# ZMO1738 – Two component transcriptional regulator, LytTR family, Zymomonas mobilis

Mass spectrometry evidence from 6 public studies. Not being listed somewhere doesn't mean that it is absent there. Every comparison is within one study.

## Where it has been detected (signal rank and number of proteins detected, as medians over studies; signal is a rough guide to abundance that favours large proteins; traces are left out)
* cultured cells — rank 650 of 1500 (6 studies, 560 to 710)

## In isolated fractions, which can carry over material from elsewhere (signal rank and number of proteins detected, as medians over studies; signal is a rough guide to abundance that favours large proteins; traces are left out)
* cultured cells, culture medium — rank 220 of 1200 (1 study)

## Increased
* cellobiose-adapted growth vs glucose growth — cell pellets of Zymomonas mobilis ZM4 expressing Caulobacter crescentus glycosyl hydrolase GH3 — 1.8x (n=3)
* cellobiose-adapted growth vs glucose growth — extracellular fraction (culture supernatant) of Zymomonas mobilis ZM4 expressing Caulobacter crescentus glycosyl hydrolase GH3 — 3.3x (n=3)
* 0.15 M isobutanol vs untreated minimal medium — Zymomonas mobilis ZM4 cultures grown anaerobically — 2.9x (n=4)